Homo sapiens PHKB, Phosphorylase b kinase regulatory subunit beta (entries 1 to 263 of 526)

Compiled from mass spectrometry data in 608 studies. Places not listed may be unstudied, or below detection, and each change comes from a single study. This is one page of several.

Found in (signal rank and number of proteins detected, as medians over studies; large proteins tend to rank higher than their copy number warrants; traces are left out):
- germinal vesicle oocytes [rank 360 of 6000 (1 study)]
- type 2 skeletal muscle fibers [rank 430 of 1900 (1 study)]
- skeletal muscle [rank 470 of 2100 (16 studies, middle half 390 to 730)]
- D283 Med cells [rank 1100 of 9600 (1 study)]
- skeletal muscle fibers [rank 540 of 2200 (7 studies, 300 to 650)]
- heart left ventricle [rank 1000 of 5500 (3 studies, 550 to 1900)]
- muscle-tendon tissue [rank 780 of 3000 (1 study)]
- liver spheroids [rank 1100 of 5900 (1 study)]
- A-498 cells [rank 1300 of 7400 (1 study)]
- primary hepatocytes [rank 1200 of 5400 (2 studies, 940 to 1500)]
- soleus muscle [rank 1100 of 4700 (2 studies, 670 to 1600)]
- blood [rank 990 of 3400 (1 study)]
- high-grade glioma [rank 1200 of 4600 (1 study)]
- BT-20 cells [rank 1600 of 8100 (1 study)]
- K029A cells [rank 1400 of 6300 (1 study)]
- hepatocytes [rank 1100 of 3500 (7 studies, 820 to 1500)]
- type 1 skeletal muscle fibers [rank 780 of 1900 (1 study)]
- prefrontal cortex [rank 1700 of 8500 (1 study)]
- SK-BR-3 cells [rank 1400 of 5600 (1 study)]
- liver [rank 1300 of 4700 (19 studies, middle half 1100 to 1800)]
- blood neutrophils [rank 1200 of 3800 (7 studies, 790 to 1400)]
- articular chondrocytes [rank 1700 of 7200 (1 study)]
- sperm [rank 1300 of 4500 (6 studies, 760 to 2700)]
- cervical squamous cell carcinoma cells [rank 1600 of 6300 (1 study)]
- LNCaP AI cells [rank 1700 of 6700 (1 study)]
- cardiac microtissues [rank 1100 of 2800 (1 study)]
- iPSC-derived midbrain progenitor cells [rank 1700 of 6700 (1 study)]
- iPSC-derived cardioids [rank 1400 of 4600 (1 study)]
- A549 cells (Homo sapiens with Simian adenovirus Y25 with Severe acute respiratory syndrome coronavirus 2) [rank 1700 of 6400 (1 study)]
- intestinal epithelial cell monolayers [rank 1600 of 5500 (1 study)]
- kidney tubular epithelial cells [rank 2000 of 9200 (1 study)]
- LM2 cells [rank 1800 of 7400 (1 study)]
- interventricular septum [rank 1600 of 5400 (1 study)]
- metastatic pancreatic ductal adenocarcinoma tumor [rank 1800 of 7000 (1 study)]
- NCI-H1568 cells [rank 1900 of 7200 (1 study)]
- sputum [rank 1200 of 2600 (1 study)]
- LX-2 cells [rank 2000 of 7300 (2 studies, 1900 to 2100)]
- NALM-6 cells [rank 2200 of 8100 (1 study)]
- hepatocyte spheroids [rank 1400 of 3400 (2 studies, 1100 to 1800)]
- left ventricle [rank 1700 of 5000 (5 studies, 1200 to 2300)]
- right atrial appendage [rank 1500 of 3900 (1 study)]
- ARPE-19 cells [rank 2200 of 8300 (1 study)]
- white matter [rank 2000 of 6900 (1 study)]
- kidney tubulointerstitium [rank 2000 of 6800 (1 study)]
- MRC-5 cells (Homo sapiens with Simian adenovirus Y25 with Severe acute respiratory syndrome coronavirus 2) [rank 1900 of 5900 (1 study)]
- bone marrow mesenchymal stem cells [rank 2100 of 7100 (1 study)]
- testis [rank 1900 of 5700 (1 study)]
- MRC-5 cells [rank 1900 of 5900 (1 study)]
- osteosarcoma cells [rank 2100 of 7100 (1 study)]
- ML-2 cells [rank 1900 of 5800 (1 study)]
- giant cell tumor of bone cells [rank 2100 of 7000 (1 study)]
- brainstem [rank 1600 of 4000 (1 study)]
- GSC456 glioblastoma stem cells [rank 2200 of 7000 (1 study)]
- neutrophils [rank 1400 of 3100 (4 studies, 950 to 1700)]
- PSN1 cells [rank 2400 of 8900 (1 study)]
- retinal pigment epithelium [rank 2200 of 7100 (1 study)]
- A549-ACE2 cells (Homo sapiens with Severe acute respiratory syndrome-related coronavirus) [rank 2000 of 5700 (1 study)]
- urothelial cells [rank 2300 of 7500 (1 study)]
- left atrium [rank 1900 of 5300 (1 study)]
- A549 cells (Homo sapiens with Influenza B virus) [rank 1900 of 5300 (1 study)]
- esophagus [rank 2100 of 6000 (1 study)]
- synovial membrane [rank 2200 of 7000 (1 study)]
- TEX cells [rank 2200 of 6800 (1 study)]
- OECM-1 cells [rank 2300 of 6700 (1 study)]
- osteoblasts [rank 2300 of 7100 (1 study)]
- CA1 region of hippocampus [rank 2000 of 5300 (1 study)]
- SKM-1 cells [rank 2100 of 6000 (1 study)]
- HCCLM3 cells [rank 2100 of 5800 (1 study)]
- adrenal gland [rank 2300 of 6900 (2 studies, 2200 to 2400)]
- KBM-7 cells [rank 2400 of 7500 (1 study)]
- myocardium [rank 1500 of 2800 (1 study)]
- urothelial cells (Homo sapiens with BK polyomavirus) [rank 2400 of 7500 (1 study)]
- SET-2 cells [rank 2200 of 5900 (1 study)]
- LNCaP cells [rank 2300 of 6300 (5 studies, 1100 to 2900)]
- SW1990 cells [rank 2400 of 7000 (1 study)]
- H441 cells [rank 2500 of 7700 (2 studies, 2200 to 2900)]
- HEL92.1.7 cells [rank 2200 of 5800 (1 study)]
- right atrium [rank 2100 of 5200 (2 studies)]
- NB4 cells [rank 2200 of 6000 (1 study)]
- embryoid bodies [rank 2500 of 7200 (1 study)]
- EOL-1 cells [rank 2200 of 5900 (1 study)]
- RC-K8 cells [rank 2600 of 7800 (1 study)]
- LS1034 cells [rank 2600 of 7900 (1 study)]
- Calu-3 cells (Homo sapiens with Severe acute respiratory syndrome coronavirus 2) [rank 2600 of 7400 (4 studies, 1900 to 4000)]
- RS4;11 cells [rank 2300 of 5800 (1 study)]
- enteroids [rank 2400 of 6300 (1 study)]
- NB1 cells [rank 2800 of 8300 (2 studies, 1000 to 4500)]
- olfactory bulb [rank 1800 of 3300 (1 study)]
- iPSC-derived retinal pigment epithelium [rank 2600 of 7600 (1 study)]
- KG-1 cells [rank 2400 of 6000 (1 study)]
- Kasumi-1 cells [rank 2200 of 5200 (2 studies, 1900 to 2500)]
- frontal cortex [rank 2300 of 5500 (2 studies, 1100 to 3400)]
- pancreatic neuroendocrine neoplasm [rank 2600 of 7000 (1 study)]
- TT cells [rank 2800 of 8100 (1 study)]
- Panc 10.05 cells [rank 2300 of 5500 (1 study)]
- A549-hACE2 cells (Homo sapiens with Severe acute respiratory syndrome coronavirus 2) [rank 2600 of 6700 (1 study)]
- A549-hACE2 cells [rank 2600 of 6700 (1 study)]
- breast tumor [rank 2300 of 5400 (2 studies, 2000 to 2700)]
- ovarian clear cell carcinoma cells [rank 2500 of 6100 (1 study)]
- JJN-3 cells [rank 2900 of 8400 (1 study)]
- MDA-MB-468 cells [rank 2600 of 6700 (3 studies, 2300 to 3600)]
- pancreatic islets [rank 2700 of 6900 (1 study)]
- dentate gyrus [rank 2200 of 4900 (1 study)]
- kidney tubules [rank 2300 of 5000 (1 study)]
- brain [rank 2200 of 4900 (4 studies, 2000 to 2900)]
- colon submucosa/wall [rank 1800 of 3000 (1 study)]
- iPSC-derived neural cells [rank 2900 of 8300 (1 study)]
- hippocampus [rank 2300 of 5000 (2 studies, 1900 to 2600)]
- heart [rank 2100 of 4200 (3 studies, 1000 to 2200)]
- pleura [rank 2400 of 5500 (1 study)]
- MM.1S cells [rank 2600 of 6400 (6 studies, 1600 to 3800)]
- A549 cells [rank 2800 of 7200 (19 studies, middle half 1900 to 3100)]
- A549 cells (Homo sapiens with Influenza A virus) [rank 2700 of 7100 (4 studies, 2600 to 3200)]
- Mono-Mac-6 cells [rank 2500 of 6000 (1 study)]
- lung [rank 3200 of 9800 (2 studies, 2400 to 4100)]
- Flp-In 293 cells [rank 2900 of 7700 (1 study)]
- lentoid bodies [rank 3100 of 8700 (1 study)]
- cortical organoids [rank 2300 of 4900 (3 studies, 1900 to 2400)]
- iPSC-derived neuronal cells [rank 2900 of 7600 (1 study)]
- 22Rv1 cells [rank 2700 of 6700 (3 studies, 2000 to 2900)]
- U-937 cells [rank 2600 of 6100 (4 studies, 2200 to 3800)]
- low-grade serous ovarian cancer cells [rank 1900 of 3400 (1 study)]
- OCI-AML5 cells [rank 2500 of 5900 (1 study)]
- A549-ACE2 cells (Homo sapiens with Severe acute respiratory syndrome coronavirus 2) [rank 2600 of 6000 (2 studies, 2000 to 3200)]
- peripheral blood mononuclear cells [rank 2600 of 6100 (4 studies, 1500 to 3400)]
- keratinocytes [rank 2000 of 3800 (1 study)]
- organotypic epidermis [rank 2700 of 6700 (1 study)]
- mesangial cells [rank 2800 of 6800 (1 study)]
- NCI-H929 cells [rank 3100 of 8500 (1 study)]
- KG-1a cells [rank 2600 of 6000 (1 study)]
- Ishikawa cells [rank 2800 of 6800 (1 study)]
- OPM-2 cells [rank 3000 of 8100 (1 study)]
- U251 cells [rank 2800 of 6600 (2 studies, 2400 to 3100)]
- monocyte-derived macrophages [rank 2600 of 5800 (2 studies, 2000 to 3200)]
- HAP1 cells [rank 2900 of 7100 (9 studies, middle half 2300 to 3500)]
- MIA PaCa-2 cells [rank 2700 of 6500 (6 studies, 1400 to 4400)]
- intermediate monocytes [rank 2200 of 4100 (1 study)]
- MDA-MB-231-LM2 cells [rank 2600 of 5600 (1 study)]
- MEL202 R625G-DEG cells [rank 3000 of 7900 (1 study)]
- SCaBER cells [rank 2500 of 5400 (1 study)]
- cartilage chondrocytes [rank 1900 of 3100 (1 study)]
- right ventricle myocardium [rank 1800 of 2600 (1 study)]
- ME-1 cells [rank 2600 of 5800 (1 study)]
- foreskin fibroblasts [rank 2900 of 7200 (1 study)]
- OE33 cells [rank 2500 of 5500 (1 study)]
- PLB-985 cells [rank 2700 of 5900 (1 study)]
- OCI-Ly1 cells [rank 3100 of 7900 (1 study)]
- differentiated neural progenitor cells [rank 2700 of 5900 (1 study)]
- SUM159PT cells [rank 2700 of 6000 (4 studies, 2000 to 3100)]
- low-density neutrophils [rank 1900 of 3100 (1 study)]
- femoral artery [rank 2100 of 3600 (1 study)]
- SaOS-2 cells [rank 2900 of 7000 (1 study)]
- SK-N-BE(2) cells [rank 3000 of 7600 (1 study)]
- pelvis [rank 2600 of 5400 (1 study)]
- glioblastoma tumor [rank 2000 of 3100 (1 study)]
- kidney cortex [rank 2800 of 6200 (1 study)]
- NCI-H1975 cells [rank 3100 of 7900 (1 study)]
- CD34+ hematopoietic stem/progenitor cells [rank 2900 of 7000 (1 study)]
- bone marrow plasma cells [rank 2700 of 5900 (1 study)]
- carotid atherosclerotic plaque [rank 2400 of 4400 (1 study)]
- embryonic stem cells [rank 3400 of 9300 (2 studies)]
- pancreatic tumor [rank 3200 of 8200 (2 studies, 2900 to 3600)]
- cultured cancer cells [rank 3300 of 8300 (1 study)]
- platelets [rank 2100 of 3500 (4 studies, 1800 to 2300)]
- T47D cells [rank 2700 of 5700 (4 studies, 2200 to 3600)]
- A549-ACE2 cells [rank 2800 of 6000 (2 studies, 2400 to 3200)]
- exocrine pancreas [rank 2700 of 5800 (2 studies, 2600 to 2800)]
- skull [rank 2300 of 4200 (2 studies, 1900 to 2700)]
- renal proximal tubular epithelial cells (Homo sapiens with BK polyomavirus) [rank 3100 of 7500 (1 study)]
- blood platelets [rank 2200 of 3700 (2 studies, 2100 to 2200)]
- nasal mucosa [rank 2300 of 4000 (1 study)]
- anterior lens capsule [rank 2700 of 5500 (1 study)]
- HMC3 cells [rank 3300 of 8200 (1 study)]
- renal proximal tubular epithelial cells [rank 3200 of 7500 (1 study)]
- umbilical vein endothelial cells [rank 2900 of 6500 (1 study)]
- K562 cells [rank 3000 of 6900 (17 studies, middle half 2600 to 3400)]
- entorhinal cortex [rank 2500 of 4800 (1 study)]
- MFM223 and MDA-MB-231 cells [rank 3000 of 6900 (1 study)]
- left ventricle myocardium [rank 1900 of 2800 (1 study)]
- glioblastoma cells [rank 3100 of 7200 (3 studies, 1400 to 3300)]
- SNU-423 cells [rank 3000 of 6600 (1 study)]
- AML cells [rank 2800 of 5800 (4 studies, 1500 to 4100)]
- AML blasts [rank 2800 of 5800 (2 studies, 2500 to 3100)]
- THP-1 macrophages [rank 2700 of 5500 (3 studies, 390 to 3800)]
- Jurkat cells [rank 3100 of 7100 (10 studies, middle half 2700 to 3300)]
- U1 cells (Homo sapiens with Human immunodeficiency virus 1) [rank 3000 of 6400 (1 study)]
- substantia nigra [rank 2700 of 5000 (2 studies, 2200 to 3100)]
- dermal microvascular endothelial cells [rank 3100 of 6700 (2 studies, 2800 to 3400)]
- VCaP cells [rank 3200 of 7100 (1 study)]
- MM6 cells [rank 2900 of 5900 (1 study)]
- HaCaT cells (Homo sapiens with Human alphaherpesvirus 1) [rank 2800 of 5800 (1 study)]
- MCF7 and T47D cells [rank 3200 of 7400 (1 study)]
- SH-SY5Y cells [rank 3400 of 8000 (10 studies, middle half 3000 to 4700)]
- PL-21 cells [rank 2900 of 5700 (1 study)]
- temporal cortex [rank 2600 of 4800 (2 studies, 2400 to 2900)]
- KM12SM cells [rank 3100 of 6700 (1 study)]
- vertebra [rank 2900 of 5700 (1 study)]
- 1321N1 cells [rank 4000 of 11000 (1 study)]
- MUTZ-3 cells [rank 2500 of 4200 (1 study)]
- craniopharyngioma [rank 2800 of 5300 (1 study)]
- hippocampal graft (Homo sapiens with Mus musculus) [rank 3300 of 7600 (1 study)]
- A673 cells [rank 3100 of 6300 (1 study)]
- brain organoids (Homo sapiens with Oropouche virus) [rank 2800 of 5200 (1 study)]
- MNT-1 cells [rank 2900 of 5800 (2 studies, 2500 to 3400)]
- HEK293 Flp-In cells [rank 3600 of 8400 (1 study)]
- OCI-AML2 cells [rank 3000 of 6100 (1 study)]
- MCF-7 cells [rank 3400 of 7600 (12 studies, middle half 2800 to 4200)]
- HFFF-TERT fibroblasts (Homo sapiens with Human betaherpesvirus 5) [rank 3200 of 7000 (2 studies, 3200 to 3300)]
- intestinal organoid monolayers (Homo sapiens with microbial community) [rank 3100 of 6300 (1 study)]
- colon organoids [rank 2900 of 5400 (2 studies, 2200 to 3500)]
- hTERT RPE-1 cells [rank 3400 of 7800 (2 studies, 1900 to 4900)]
- GP2d cells [rank 3100 of 6200 (1 study)]
- Caco-2 cells [rank 3200 of 6800 (3 studies, 2100 to 4200)]
- Huh7 cells (Homo sapiens with MERS coronavirus) [rank 3300 of 6900 (1 study)]
- KM12L4a cells [rank 3000 of 5600 (1 study)]
- PC-3 cells [rank 3300 of 7200 (6 studies, 1200 to 4100)]
- prostate cancer organoids [rank 3300 of 7100 (1 study)]
- MV4-11 cells [rank 3400 of 7400 (3 studies, 2800 to 6300)]
- Huh7 cells (Homo sapiens with SARS coronavirus) [rank 3200 of 6500 (1 study)]
- SIG-M5 cells [rank 3000 of 5800 (1 study)]
- OCI-AML3 cells [rank 3100 of 6000 (1 study)]
- perirhinal cortex [rank 2800 of 4900 (1 study)]
- MOLM-13 cells [rank 3500 of 7600 (2 studies, 2200 to 4700)]
- neural progenitor cells [rank 3400 of 7300 (3 studies, 360 to 3600)]
- KM12C cells [rank 3300 of 6800 (1 study)]
- iPSC-derived astrocytes (Homo sapiens with JC polyomavirus) [rank 3500 of 7600 (1 study)]
- SEM cells [rank 3600 of 8100 (1 study)]
- HepAD38 cells [rank 2700 of 4400 (1 study)]
- CD4+ CAR-T cells [rank 2900 of 5100 (1 study)]
- BxPC-3 cells [rank 2300 of 3400 (2 studies, 2300 to 2400)]
- occipital cortex [rank 2500 of 3800 (1 study)]
- cerebral cortex [rank 3000 of 5600 (3 studies, 2700 to 3400)]
- pericytes [rank 3200 of 6500 (1 study)]
- macrophages [rank 2500 of 3900 (1 study)]
- HepG2 cells [rank 3500 of 7400 (14 studies, middle half 2600 to 3900)]
- tumor [rank 3200 of 6200 (1 study)]
- Hs 578T cells [rank 3000 of 5500 (1 study)]
- RKO cells [rank 3400 of 7100 (4 studies, 3300 to 4600)]
- HL-60 cells [rank 3100 of 5700 (3 studies, 1900 to 3500)]
- TIG-3 cells [rank 3300 of 6700 (1 study)]
- Ewing sarcoma xenograft tumors (Homo sapiens with Mus musculus) [rank 3100 of 5600 (1 study)]
- cerebral organoids [rank 3500 of 7200 (4 studies, 2800 to 4000)]
- U2OS cells [rank 3400 of 7000 (8 studies, middle half 3000 to 4200)]
- leukemic stem/progenitor cells [rank 3600 of 7800 (1 study)]
- EA.hy926 cells [rank 3600 of 7900 (2 studies, 3500 to 3800)]
- mobilized peripheral blood CD34+ cells [rank 3800 of 8300 (1 study)]
- KM12 cells [rank 2700 of 4300 (1 study)]
- vertebra bone marrow [rank 3000 of 5400 (1 study)]
- midbrain organoids [rank 3300 of 6300 (1 study)]
- A431 cells [rank 3700 of 7900 (1 study)]
- SKOV3-IP1 cells [rank 3300 of 6300 (1 study)]
- mammary xenograft tumor (Homo sapiens with Mus musculus) [rank 3800 of 8100 (1 study)]
- liver sinusoidal endothelial cells [rank 3400 of 6800 (1 study)]
- occipital artery [rank 2700 of 4200 (1 study)]
- cardiac organoids [rank 3000 of 5000 (2 studies, 2200 to 3700)]
- thoracic aorta [rank 3500 of 6800 (1 study)]
- SK-MEL-28 cells [rank 4400 of 11000 (1 study)]
- pelvis bone marrow [rank 3100 of 5500 (1 study)]
- H460 cells [rank 3400 of 6500 (1 study)]
- UT-7 cells [rank 3200 of 5900 (1 study)]
- cultured breast cell line [rank 3500 of 6900 (1 study)]
- Huh1 cells [rank 3200 of 5900 (2 studies, 1800 to 4700)]
- Calu-3 cells [rank 3700 of 7400 (2 studies, 2800 to 4500)]